== NCU03561, Mitochondrial carrier protein, Neurospora crassa ==

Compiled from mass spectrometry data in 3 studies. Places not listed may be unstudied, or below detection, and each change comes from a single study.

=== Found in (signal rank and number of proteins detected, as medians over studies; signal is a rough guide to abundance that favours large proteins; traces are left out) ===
- cultured cells; #190 of 3200 (2 studies, 150 to 230)
- mycelium; #440 of 3600 (1 study)
- conidia; #900 of 3600 (1 study)